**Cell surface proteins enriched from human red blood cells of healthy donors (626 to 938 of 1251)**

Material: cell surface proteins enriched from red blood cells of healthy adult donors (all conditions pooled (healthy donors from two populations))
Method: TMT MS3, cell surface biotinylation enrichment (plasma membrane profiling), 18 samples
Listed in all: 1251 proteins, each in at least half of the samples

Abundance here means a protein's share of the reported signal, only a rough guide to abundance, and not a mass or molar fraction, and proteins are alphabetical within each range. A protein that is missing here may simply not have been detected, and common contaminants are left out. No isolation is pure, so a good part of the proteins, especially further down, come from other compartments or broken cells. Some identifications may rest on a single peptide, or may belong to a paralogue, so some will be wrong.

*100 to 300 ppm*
AARS1 Alanine--tRNA ligase, cytoplasmic [P49588] — annotated in: cytoplasm and nucleus
ABCE1 ATP-binding cassette sub-family E member 1 [P61221] — annotated in: cytoplasm and mitochondrion
ABHD14B Putative protein-lysine deacylase ABHD14B [Q96IU4] — annotated in: cytoplasm and nucleus
ADISSP Adipose-secreted signaling protein [Q9GZN8] — annotated in: secreted
AGER Advanced glycosylation end product-specific receptor [Q15109] — annotated in: cell membrane and cell projection
AGT Angiotensinogen [P01019] — annotated in: secreted
AHSA1 Activator of 90 kDa heat shock protein ATPase homolog 1 [O95433] — annotated in: cytoplasm and cytosol
AKR7A2 Aflatoxin B1 aldehyde reductase member 2 [O43488] — annotated in: mitochondrion and Golgi
ANKH Mineralization regulator ANKH [Q9HCJ1] — annotated in: cell membrane
ANKRD54 Ankyrin repeat domain-containing protein 54 [Q6NXT1] — annotated in: nucleus and cytoplasm
ANXA6 Annexin A6 [P08133] — annotated in: cytoplasm and melanosome
APCS Serum amyloid P-component [P02743] — annotated in: secreted
APOC1 Apolipoprotein C-I [P02654] — annotated in: secreted
APOC2 Apolipoprotein C-II [P02655] — annotated in: secreted
APOE Apolipoprotein E [P02649] — annotated in: secreted and extracellular space
APOM Apolipoprotein M [O95445] — annotated in: secreted
ARL15 ADP-ribosylation factor-like protein 15 [Q9NXU5]
ATL3 Atlastin-3 [Q6DD88] — annotated in: endoplasmic reticulum
ATP5F1B ATP synthase F(1) complex subunit beta, mitochondrial [P06576] — annotated in: mitochondrion
ATXN3 Ataxin-3 [P54252] — annotated in: nucleus and lysosome
C1orf159 Uncharacterized protein C1orf159 [Q96HA4] — annotated in: membrane
CAD Multifunctional protein CAD [P27708] — annotated in: cytoplasm and nucleus
CDHR3 Cadherin-related family member 3 [Q6ZTQ4] — annotated in: cell membrane
CDK2 Cyclin-dependent kinase 2 [P24941] — annotated in: cytoplasm and cytoskeleton
CEMIP2 Cell surface hyaluronidase CEMIP2 [Q9UHN6] — annotated in: cell membrane
CIAO1 Probable cytosolic iron-sulfur protein assembly protein CIAO1 [O76071] — annotated in: cytoplasm
CISD2 CDGSH iron-sulfur domain-containing protein 2 [Q8N5K1] — annotated in: endoplasmic reticulum and mitochondrion
COPS2 COP9 signalosome complex subunit 2 [P61201] — annotated in: cytoplasm and nucleus
CPNE1 Copine-1 [Q99829] — annotated in: nucleus and cytoplasm
CSNK1A1 Casein kinase I isoform alpha [P48729] — annotated in: cytoplasm and cytoskeleton
CTSD Cathepsin D [P07339] — annotated in: lysosome and melanosome
DCTN1 Dynactin subunit 1 [Q14203] — annotated in: cytoplasm and cytoskeleton
DGKA Diacylglycerol kinase alpha [P23743] — annotated in: cytoplasm and cytosol
DNPH1 5-hydroxymethyl-dUMP N-hydrolase [O43598] — annotated in: cytoplasm and nucleus
EIF1AX Eukaryotic translation initiation factor 1A, X-chromosomal [P47813] — annotated in: cytoplasm
EIF2S2 Eukaryotic translation initiation factor 2 subunit 2 [P20042] — annotated in: cytoplasm and cytosol
EIF3J Eukaryotic translation initiation factor 3 subunit J [O75822] — annotated in: cytoplasm
EML2 Echinoderm microtubule-associated protein-like 2 [O95834] — annotated in: cytoplasm and cytoskeleton
EMP3 Epithelial membrane protein 3 [P54852] — annotated in: membrane
ETF1 Eukaryotic peptide chain release factor subunit 1 [P62495] — annotated in: cytoplasm
F9 Coagulation factor IX [P00740] — annotated in: secreted
FBXO4 F-box only protein 4 [Q9UKT5] — annotated in: cytoplasm
FCGRT IgG receptor FcRn large subunit p51 [P55899] — annotated in: cell membrane and endosome membrane
FETUB Fetuin-B [Q9UGM5] — annotated in: secreted
FIBP Acidic fibroblast growth factor intracellular-binding protein [O43427] — annotated in: nucleus and endomembrane system
FLOT1 Flotillin-1 [O75955] — annotated in: cell membrane and endosome
GBE1 1,4-alpha-glucan-branching enzyme [Q04446]
GCA Grancalcin [P28676] — annotated in: cytoplasm and cytoplasmic granule membrane
GFAP Glial fibrillary acidic protein [P14136] — annotated in: cytoplasm
GLMN Glomulin [Q92990]
GMFB Glia maturation factor beta [P60983]
GMPS GMP synthase [glutamine-hydrolyzing] [P49915] — annotated in: cytoplasm and cytosol
GNB1 Guanine nucleotide-binding protein G(I)/G(S)/G(T) subunit beta-1 [P62873]
GNL1 Guanine nucleotide-binding protein-like 1 [P36915]
GRHPR Glyoxylate reductase/hydroxypyruvate reductase [Q9UBQ7]
GSPT1 Eukaryotic peptide chain release factor GTP-binding subunit ERF3A [P15170]
H2AC18 Histone H2A type 2-A [Q6FI13] — annotated in: nucleus and chromosome
H3-4 Histone H3.1t [Q16695] — annotated in: nucleus and chromosome
HABP2 Factor VII-activating protease [Q14520] — annotated in: secreted
HNRNPA3 Heterogeneous nuclear ribonucleoprotein A3 [P51991] — annotated in: nucleus
HPR Haptoglobin-related protein [P00739] — annotated in: secreted
HSPE1 10 kDa heat shock protein, mitochondrial [P61604] — annotated in: mitochondrion
IDH1 Isocitrate dehydrogenase [NADP] cytoplasmic [O75874] — annotated in: cytoplasm and cytosol
IGHV1-2 Immunoglobulin heavy variable 1-2 [P23083] — annotated in: secreted and cell membrane
IPO13 Importin-13 [O94829] — annotated in: cytoplasm and nucleus
ISG15 Ubiquitin-like protein ISG15 [P05161] — annotated in: cytoplasm and secreted
LYPLAL1 Lysophospholipase-like protein 1 [Q5VWZ2] — annotated in: cytoplasm and cytosol
LYZ Lysozyme C [P61626] — annotated in: secreted
MARVELD2 MARVEL domain-containing protein 2 [Q8N4S9] — annotated in: cell membrane and cell junction
MIF Macrophage migration inhibitory factor [P14174] — annotated in: secreted and cytoplasm
MTPN Myotrophin [P58546] — annotated in: cytoplasm and nucleus
MYADM Myeloid-associated differentiation marker [Q96S97] — annotated in: membrane
NCL Nucleolin [P19338] — annotated in: nucleus and nucleolus
NIT1 Deaminated glutathione amidase [Q86X76] — annotated in: mitochondrion and cytoplasm
NME2 Nucleoside diphosphate kinase B [P22392] — annotated in: cytoplasm and cell projection
NT5C 5'(3')-deoxyribonucleotidase, cytosolic type [Q8TCD5] — annotated in: cytoplasm
ORM2 Alpha-1-acid glycoprotein 2 [P19652] — annotated in: secreted
PABPC1 Polyadenylate-binding protein 1 [P11940] — annotated in: cytoplasm and stress granule
PAFAH1B3 Platelet-activating factor acetylhydrolase IB subunit alpha1 [Q15102] — annotated in: cytoplasm
PC Pyruvate carboxylase, mitochondrial [P11498] — annotated in: mitochondrion
PGLS 6-phosphogluconolactonase [O95336] — annotated in: cytoplasm
PIN1 Peptidyl-prolyl cis-trans isomerase NIMA-interacting 1 [Q13526] — annotated in: nucleus and cytoplasm
PITPNB Phosphatidylinositol transfer protein beta isoform [P48739] — annotated in: Golgi and endoplasmic reticulum
PLEKHF2 Pleckstrin homology domain-containing family F member 2 [Q9H8W4] — annotated in: early endosome membrane and endoplasmic reticulum
PLSCR1 Phospholipid scramblase 1 [O15162] — annotated in: cell membrane and nucleus
PNP Purine nucleoside phosphorylase [P00491] — annotated in: cytoplasm
PPP2CA Serine/threonine-protein phosphatase 2A catalytic subunit alpha isoform [P67775] — annotated in: cytoplasm and nucleus
PPP2R5B Serine/threonine-protein phosphatase 2A 56 kDa regulatory subunit beta isoform [Q15173] — annotated in: cytoplasm
PREP Prolyl endopeptidase [P48147] — annotated in: cytoplasm
PSMC3 26S proteasome regulatory subunit 6A [P17980] — annotated in: cytoplasm and nucleus
PSMC5 26S proteasome regulatory subunit 8 [P62195] — annotated in: cytoplasm and nucleus
PSMD10 26S proteasome non-ATPase regulatory subunit 10 [O75832] — annotated in: cytoplasm and nucleus
PSMD11 26S proteasome non-ATPase regulatory subunit 11 [O00231] — annotated in: nucleus and cytoplasm
PSMD13 26S proteasome non-ATPase regulatory subunit 13 [Q9UNM6]
PSMD4 26S proteasome non-ATPase regulatory subunit 4 [P55036]
PSMG3 Proteasome assembly chaperone 3 [Q9BT73]
PTBP1 Polypyrimidine tract-binding protein 1 [P26599] — annotated in: nucleus
PTK7 Inactive tyrosine-protein kinase 7 [Q13308] — annotated in: membrane and cell junction
RABGGTB Geranylgeranyl transferase type-2 subunit beta [P53611]
RAD23A UV excision repair protein RAD23 homolog A [P54725] — annotated in: nucleus
RAD23B UV excision repair protein RAD23 homolog B [P54727] — annotated in: nucleus and cytoplasm
RDX Radixin [P35241] — annotated in: cell membrane and cytoplasm
RNPEP Aminopeptidase B [Q9H4A4] — annotated in: secreted
ROCK2 Rho-associated protein kinase 2 [O75116] — annotated in: cytoplasm and cell membrane
RPIA Ribose-5-phosphate isomerase [P49247]
RPL14 Large ribosomal subunit protein eL14 [P50914] — annotated in: cytoplasm
RPS16 Small ribosomal subunit protein uS9 [P62249] — annotated in: cytoplasm and nucleus
RPS9 Small ribosomal subunit protein uS4 [P46781] — annotated in: cytoplasm and nucleus
RTCA RNA 3'-terminal phosphate cyclase [O00442] — annotated in: nucleus and nucleoplasm
RUVBL2 RuvB-like 2 [Q9Y230] — annotated in: nucleus and nucleoplasm
SH3GL1 Endophilin-A2 [Q99961] — annotated in: cytoplasm and early endosome membrane
SIRT2 NAD-dependent protein deacetylase sirtuin-2 [Q8IXJ6] — annotated in: nucleus and cytoplasm
SKP1 S-phase kinase-associated protein 1 [P63208]
SLC11A2 Natural resistance-associated macrophage protein 2 [P49281] — annotated in: early endosome membrane and apical cell membrane
SLC1A5 Neutral amino acid transporter B(0) [Q15758] — annotated in: cell membrane and melanosome
SMIM5 Small integral membrane protein 5 [Q71RC9] — annotated in: membrane
SNX22 Sorting nexin-22 [Q96L94] — annotated in: cytoplasmic vesicle membrane
SPTBN4 Spectrin beta chain, non-erythrocytic 4 [Q9H254] — annotated in: cytoplasm and cytoskeleton
SRM Spermidine synthase [P19623]
STEAP3 Metalloreductase STEAP3 [Q658P3] — annotated in: endosome membrane
STX7 Syntaxin-7 [O15400] — annotated in: early endosome membrane
SYNCRIP Heterogeneous nuclear ribonucleoprotein Q [O60506] — annotated in: cytoplasm and microsome
SYPL1 Synaptophysin-like protein 1 [Q16563] — annotated in: cytoplasmic vesicle membrane and melanosome
TAGLN Transgelin [Q01995] — annotated in: cytoplasm
TAGLN2 Transgelin-2 [P37802]
TBC1D13 TBC1 domain family member 13 [Q9NVG8] — annotated in: membrane and cytoplasm
TBCA Tubulin-specific chaperone A [O75347] — annotated in: cytoplasm and cytoskeleton
TBCEL Tubulin-specific chaperone cofactor E-like protein [Q5QJ74] — annotated in: cytoplasm and cytoskeleton
TLN1 Talin-1 [Q9Y490] — annotated in: cell projection and ruffle membrane
TMEM9B Transmembrane protein 9B [Q9NQ34] — annotated in: lysosome and early endosome membrane
TNFRSF14 Tumor necrosis factor receptor superfamily member 14 [Q92956] — annotated in: cell membrane
TRIM21 E3 ubiquitin-protein ligase TRIM21 [P19474] — annotated in: cytoplasm and cytoplasmic vesicle
TRPV2 Transient receptor potential cation channel subfamily V member 2 [Q9Y5S1] — annotated in: cell membrane and cytoplasm
TTC38 Tetratricopeptide repeat protein 38 [Q5R3I4]
TUBB Tubulin beta chain [P07437] — annotated in: cytoplasm and cytoskeleton
TXNDC17 Thioredoxin domain-containing protein 17 [Q9BRA2] — annotated in: cytoplasm
UBE2NL Putative ubiquitin-conjugating enzyme E2 N-like [Q5JXB2]
VAMP2 Vesicle-associated membrane protein 2 [P63027] — annotated in: cytoplasmic vesicle and secretory vesicle
VTA1 Vacuolar protein sorting-associated protein VTA1 homolog [Q9NP79] — annotated in: cytoplasm and endosome membrane
YWHAH 14-3-3 protein eta [Q04917]

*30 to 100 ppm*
ACACB Acetyl-CoA carboxylase 2 [O00763] — annotated in: mitochondrion
ACOT7 Cytosolic acyl coenzyme A thioester hydrolase [O00154] — annotated in: cytoplasm and cytosol
ACSL3 Fatty acid CoA ligase Acsl3 [O95573] — annotated in: mitochondrion and peroxisome
ACSL6 Long-chain-fatty-acid--CoA ligase 6 [Q9UKU0] — annotated in: mitochondrion and peroxisome
ACTN4 Alpha-actinin-4 [O43707] — annotated in: nucleus and cytoplasm
AIDA Axin interactor, dorsalization-associated protein [Q96BJ3]
AK2 Adenylate kinase 2, mitochondrial [P54819] — annotated in: mitochondrion
ANKRD28 Serine/threonine-protein phosphatase 6 regulatory ankyrin repeat subunit A [O15084] — annotated in: nucleus and nucleoplasm
ANP32E Acidic leucine-rich nuclear phosphoprotein 32 family member E [Q9BTT0] — annotated in: cytoplasm and nucleus
AP1B1 AP-1 complex subunit beta-1 [Q10567] — annotated in: Golgi and cytoplasmic vesicle
AP2S1 AP-2 complex subunit sigma [P53680] — annotated in: cell membrane and membrane
APH1A Gamma-secretase subunit APH-1A [Q96BI3] — annotated in: endoplasmic reticulum and Golgi
ARIH2 E3 ubiquitin-protein ligase ARIH2 [O95376] — annotated in: nucleus and cytoplasm
ARMT1 Damage-control phosphatase ARMT1 [Q9H993]
ATG3 Ubiquitin-like-conjugating enzyme ATG3 [Q9NT62] — annotated in: cytoplasm
ATG4A Cysteine protease ATG4A [Q8WYN0] — annotated in: cytoplasm
ATL2 Atlastin-2 [Q8NHH9] — annotated in: endoplasmic reticulum
ATP11A Phospholipid-transporting ATPase IH [P98196] — annotated in: cell membrane and early endosome
ATP11B Phospholipid-transporting ATPase IF [Q9Y2G3] — annotated in: recycling endosome membrane and early endosome
ATP6V0D1 V-type proton ATPase subunit d 1 [P61421] — annotated in: membrane and lysosome
BACE2 Beta-secretase 2 [Q9Y5Z0] — annotated in: cell membrane and Golgi
BLMH Bleomycin hydrolase [Q13867] — annotated in: cytoplasm and cytoplasmic granule
C1S Complement C1s subcomponent [P09871] — annotated in: secreted and cell surface
C2 Complement C2 [P06681] — annotated in: secreted and cell surface
C5 Complement C5 [P01031] — annotated in: secreted and target cell membrane
C7 Complement component C7 [P10643] — annotated in: secreted and target cell membrane
C8G Complement component C8 gamma chain [P07360] — annotated in: secreted and target cell membrane
CALU Calumenin [O43852] — annotated in: endoplasmic reticulum and Golgi
CBR1 Carbonyl reductase [NADPH] 1 [P16152] — annotated in: cytoplasm
CDC37 Hsp90 co-chaperone Cdc37 [Q16543] — annotated in: cytoplasm
CIAO2A Cytosolic iron-sulfur assembly component 2A [Q9H5X1] — annotated in: cytoplasm
CKAP4 Cytoskeleton-associated protein 4 [Q07065] — annotated in: endoplasmic reticulum and cell membrane
CLCN4 H(+)/Cl(-) exchange transporter 4 [P51793] — annotated in: early endosome membrane and late endosome membrane
CLIC4 Chloride intracellular channel protein 4 [Q9Y696] — annotated in: cytoplasm and cytoskeleton
CMPK2 UMP-CMP kinase 2, mitochondrial [Q5EBM0] — annotated in: mitochondrion
COPS3 COP9 signalosome complex subunit 3 [Q9UNS2] — annotated in: cytoplasm and nucleus
COPS5 COP9 signalosome complex subunit 5 [Q92905] — annotated in: cytoplasm and cytosol
COPS7A COP9 signalosome complex subunit 7a [Q9UBW8] — annotated in: cytoplasm and nucleus
COPS7B COP9 signalosome complex subunit 7b [Q9H9Q2] — annotated in: cytoplasm and nucleus
CPPED1 Serine/threonine-protein phosphatase CPPED1 [Q9BRF8] — annotated in: cytoplasm
CPT1A Carnitine O-palmitoyltransferase 1, liver isoform [P50416] — annotated in: mitochondrion
CTNS Cystinosin [O60931] — annotated in: lysosome and melanosome membrane
CUTA Protein CutA [O60888]
DPYSL2 Dihydropyrimidinase-related protein 2 [Q16555] — annotated in: cytoplasm and cytosol
DYNLL2 Dynein light chain 2, cytoplasmic [Q96FJ2] — annotated in: cytoplasm and cytoskeleton
ECHDC1 Ethylmalonyl-CoA decarboxylase [Q9NTX5] — annotated in: cytoplasm and cytosol
EHD1 EH domain-containing protein 1 [Q9H4M9] — annotated in: recycling endosome membrane and early endosome membrane
EIF2S3 Eukaryotic translation initiation factor 2 subunit 3 [P41091] — annotated in: cytoplasm and cytosol
EIF4E Eukaryotic translation initiation factor 4E [P06730] — annotated in: cytoplasm and p-body
EIF6 Eukaryotic translation initiation factor 6 [P56537] — annotated in: cytoplasm and nucleus
ENOPH1 Enolase-phosphatase E1 [Q9UHY7] — annotated in: cytoplasm and nucleus
ENOSF1 Mitochondrial enolase superfamily member 1 [Q7L5Y1] — annotated in: mitochondrion
ERBIN Erbin [Q96RT1] — annotated in: cell junction and hemidesmosome
FAH Fumarylacetoacetase [P16930]
FAM234B Protein FAM234B [A2RU67] — annotated in: membrane and Golgi
FCSK L-fucose kinase [Q8N0W3]
GALE UDP-glucose 4-epimerase [Q14376]
GALK1 Galactokinase [P51570]
GFUS GDP-L-fucose synthase [Q13630]
GGCT Gamma-glutamylcyclotransferase [O75223]
GLOD4 Glyoxalase domain-containing protein 4 [Q9HC38] — annotated in: mitochondrion
GMDS GDP-mannose 4,6 dehydratase [O60547]
GMPPA Mannose-1-phosphate guanylyltransferase regulatory subunit alpha [Q96IJ6] — annotated in: cytoplasm
GNA13 Guanine nucleotide-binding protein subunit alpha-13 [Q14344] — annotated in: cell membrane and melanosome
GNAQ Guanine nucleotide-binding protein G(q) subunit alpha [P50148] — annotated in: cell membrane and Golgi
GOLPH3 Golgi phosphoprotein 3 [Q9H4A6] — annotated in: Golgi and mitochondrion
GSTM3 Glutathione S-transferase Mu 3 [P21266] — annotated in: cytoplasm
GUCD1 Protein GUCD1 [Q96NT3]
H1-3 Histone H1.3 [P16402] — annotated in: nucleus and chromosome
HBG2 Hemoglobin subunit gamma-2 [P69892]
HEBP1 Heme-binding protein 1 [Q9NRV9] — annotated in: cytoplasm
HECTD3 E3 ubiquitin-protein ligase HECTD3 [Q5T447] — annotated in: cytoplasm and perinuclear region
HGFAC Hepatocyte growth factor activator serine protease [Q04756] — annotated in: secreted
HNRNPA2B1 Heterogeneous nuclear ribonucleoproteins A2/B1 [P22626] — annotated in: nucleus and nucleoplasm
HNRNPAB Heterogeneous nuclear ribonucleoprotein A/B [Q99729] — annotated in: nucleus and cytoplasm
HNRNPD Heterogeneous nuclear ribonucleoprotein D0 [Q14103] — annotated in: nucleus and cytoplasm
HNRNPF Heterogeneous nuclear ribonucleoprotein F [P52597] — annotated in: nucleus and nucleoplasm
HPRT1 Hypoxanthine-guanine phosphoribosyltransferase [P00492] — annotated in: cytoplasm
HSD17B12 Very-long-chain 3-oxoacyl-CoA reductase [Q53GQ0] — annotated in: endoplasmic reticulum
HTT Huntingtin [P42858] — annotated in: cytoplasm and nucleus
ICAM2 Intercellular adhesion molecule 2 [P13598] — annotated in: membrane and cell projection
IGF1R Insulin-like growth factor 1 receptor [P08069] — annotated in: cell membrane
IGKV3D-7 Immunoglobulin kappa variable 3D-7 [A0A0C4DH55] — annotated in: secreted and cell membrane
IRGQ Immunity-related GTPase family Q protein [Q8WZA9] — annotated in: lysosome and cytoplasmic vesicle
ITGB1 Integrin beta-1 [P05556] — annotated in: cell membrane and cell projection
JMJD6 Bifunctional arginine demethylase and lysyl-hydroxylase JMJD6 [Q6NYC1] — annotated in: nucleus and nucleoplasm
KCMF1 E3 ubiquitin-protein ligase KCMF1 [Q9P0J7] — annotated in: cytoplasm and late endosome
KDELR2 ER lumen protein-retaining receptor 2 [P33947] — annotated in: endoplasmic reticulum and Golgi
KRAS GTPase KRas [P01116] — annotated in: cell membrane and endomembrane system
KRT18 Keratin, type I cytoskeletal 18 [P05783] — annotated in: nucleus and cytoplasm
LANCL2 LanC-like protein 2 [Q9NS86] — annotated in: nucleus and cytoplasm
LCP1 Plastin-2 [P13796] — annotated in: cytoplasm and cytoskeleton
LGALS9 Galectin-9 [O00182] — annotated in: cytoplasm and nucleus
LMBRD2 G-protein coupled receptor-associated protein LMBRD2 [Q68DH5] — annotated in: cell membrane
LRP10 Low-density lipoprotein receptor-related protein 10 [Q7Z4F1] — annotated in: membrane and coated pit
LTA4H Leukotriene A-4 hydrolase [P09960] — annotated in: cytoplasm
LUM Lumican [P51884] — annotated in: secreted and extracellular space
LXN Latexin [Q9BS40] — annotated in: cytoplasm
LY75 Lymphocyte antigen 75 [O60449] — annotated in: membrane
MAP2K1 Dual specificity mitogen-activated protein kinase kinase 1 [Q02750] — annotated in: cytoplasm and cytoskeleton
MARK3 MAP/microtubule affinity-regulating kinase 3 [P27448] — annotated in: cell membrane and cell projection
MDH1 Malate dehydrogenase, cytoplasmic [P40925] — annotated in: cytoplasm and cytosol
MOB2 MOB kinase activator 2 [Q70IA6] — annotated in: nucleus and cytoplasm
MTAP S-methyl-5'-thioadenosine phosphorylase [Q13126] — annotated in: cytoplasm and nucleus
MVD Diphosphomevalonate decarboxylase [P53602] — annotated in: cytoplasm
MYH10 Myosin-10 [P35580] — annotated in: cell projection and lamellipodium
MYH11 Myosin-11 [P35749] — annotated in: melanosome
MYL6 Myosin light polypeptide 6 [P60660]
NCAPD2 Condensin complex subunit 1 [Q15021] — annotated in: nucleus and cytoplasm
NCAPG Condensin complex subunit 3 [Q9BPX3] — annotated in: nucleus and cytoplasm
NEDD8 Ubiquitin-like protein NEDD8 [Q15843] — annotated in: nucleus
NGLY1 Peptide-N(4)-(N-acetyl-beta-glucosaminyl)asparagine amidase [Q96IV0] — annotated in: cytoplasm
NPL N-acetylneuraminate lyase [Q9BXD5] — annotated in: cytoplasm
NPM1 Nucleophosmin [P06748] — annotated in: nucleus and nucleolus
NUDCD2 NudC domain-containing protein 2 [Q8WVJ2] — annotated in: chromosome and centromere
NUDT5 ADP-sugar pyrophosphatase [Q9UKK9] — annotated in: nucleus
NUTF2 Nuclear transport factor 2 [P61970] — annotated in: cytoplasm and cytosol
PAICS Bifunctional phosphoribosylaminoimidazole carboxylase/phosphoribosylaminoimidazole succinocarboxamide synthetase [P22234]
PKP1 Plakophilin-1 [Q13835] — annotated in: cell junction and desmosome
PLAA Phospholipase A-2-activating protein [Q9Y263] — annotated in: nucleus and cytoplasm
PRKAR1A cAMP-dependent protein kinase type I-alpha regulatory subunit [P10644] — annotated in: cell membrane
PSMA3 Proteasome subunit alpha type-3 [P25788] — annotated in: cytoplasm and nucleus
PSMA7 Proteasome subunit alpha type-7 [O14818] — annotated in: cytoplasm and nucleus
PSMC4 26S proteasome regulatory subunit 6B [P43686] — annotated in: cytoplasm and nucleus
PSMD12 26S proteasome non-ATPase regulatory subunit 12 [O00232]
PSMD8 26S proteasome non-ATPase regulatory subunit 8 [P48556]
PTPRJ Receptor-type tyrosine-protein phosphatase eta [Q12913] — annotated in: cell membrane and cell projection
RAB1B Ras-related protein Rab-1B [Q9H0U4] — annotated in: cytoplasm and membrane
REXO2 Oligoribonuclease, mitochondrial [Q9Y3B8] — annotated in: mitochondrion and cytoplasm
RFESD Rieske domain-containing protein [Q8TAC1]
RHOC Rho-related GTP-binding protein RhoC [P08134] — annotated in: cell membrane and cleavage furrow
RO60 RNA-binding protein RO60 [P10155] — annotated in: cytoplasm
RP2 Protein XRP2 [O75695] — annotated in: cell membrane and cell projection
RPL10A Large ribosomal subunit protein uL1 [P62906] — annotated in: cytoplasm
RPL11 Large ribosomal subunit protein uL5 [P62913] — annotated in: nucleus and nucleolus
RPL13A Large ribosomal subunit protein uL13 [P40429] — annotated in: cytoplasm
RPS11 Small ribosomal subunit protein uS17 [P62280] — annotated in: cytoplasm and nucleus
RPS19 Small ribosomal subunit protein eS19 [P39019] — annotated in: cytoplasm and nucleus
RPS2 Small ribosomal subunit protein uS5 [P15880] — annotated in: cytoplasm and nucleus
RPS25 Small ribosomal subunit protein eS25 [P62851] — annotated in: cytoplasm
RPS4X Small ribosomal subunit protein eS4, X isoform [P62701] — annotated in: cytoplasm and nucleus
S100A10 Protein S100-A10 [P60903]
S100A9 Protein S100-A9 [P06702] — annotated in: secreted and cytoplasm
SCFD1 Sec1 family domain-containing protein 1 [Q8WVM8] — annotated in: cytoplasm and endoplasmic reticulum
SCYL1 N-terminal kinase-like protein [Q96KG9] — annotated in: cytoplasm and cytoskeleton
SFT2D2 Vesicle transport protein SFT2B [O95562] — annotated in: membrane
SLC12A2 Solute carrier family 12 member 2 [P55011] — annotated in: basolateral cell membrane
SLC25A5 ADP/ATP translocase 2 [P05141] — annotated in: mitochondrion and membrane
SLC7A6 Y+L amino acid transporter 2 [Q92536] — annotated in: cell membrane
SMIM1 Small integral membrane protein 1 [B2RUZ4] — annotated in: cell membrane
SMPDL3B Acid sphingomyelinase-like phosphodiesterase 3b [Q92485] — annotated in: secreted and cell membrane
SND1 Staphylococcal nuclease domain-containing protein 1 [Q7KZF4] — annotated in: cytoplasm and nucleus
SNX6 Sorting nexin-6 [Q9UNH7] — annotated in: early endosome and early endosome membrane
SNX9 Sorting nexin-9 [Q9Y5X1] — annotated in: cytoplasmic vesicle membrane and cell membrane
SPN Leukosialin [P16150] — annotated in: membrane and cell projection
SSB Lupus La protein [P05455] — annotated in: nucleus
SVIP Small VCP/p97-interacting protein [Q8NHG7] — annotated in: membrane and smooth endoplasmic reticulum membrane
TARDBP TAR DNA-binding protein 43 [Q13148] — annotated in: nucleus and cytoplasm
TARS1 Threonine--tRNA ligase 1, cytoplasmic [P26639] — annotated in: cytoplasm
TCEA1 Transcription elongation factor A protein 1 [P23193] — annotated in: nucleus
TFR2 Transferrin receptor protein 2 [Q9UP52] — annotated in: cell membrane and cytoplasm
THG1L Probable tRNA(His) guanylyltransferase [Q9NWX6] — annotated in: cytoplasm and mitochondrion
TNS1 Tensin-1 [Q9HBL0] — annotated in: cell surface and cell junction
UBA5 Ubiquitin-like modifier-activating enzyme 5 [Q9GZZ9] — annotated in: cytoplasm and nucleus
UBE2D3 Ubiquitin-conjugating enzyme E2 D3 [P61077] — annotated in: cell membrane and endosome membrane
UBE4A Ubiquitin conjugation factor E4 A [Q14139] — annotated in: cytoplasm
UBE4B Ubiquitin conjugation factor E4 B [O95155] — annotated in: cytoplasm and nucleus
VCL Vinculin [P18206] — annotated in: cell membrane and cell junction
VPS35 Vacuolar protein sorting-associated protein 35 [Q96QK1] — annotated in: cytoplasm and membrane
WARS1 Tryptophan--tRNA ligase, cytoplasmic [P23381] — annotated in: cytoplasm
WDR77 Methylosome protein WDR77 [Q9BQA1] — annotated in: nucleus and cytoplasm
ZC3HAV1 Zinc finger CCCH-type antiviral protein 1 [Q7Z2W4] — annotated in: cytoplasm and nucleus
ZDHHC5 Palmitoyltransferase ZDHHC5 [Q9C0B5] — annotated in: cell membrane and synapse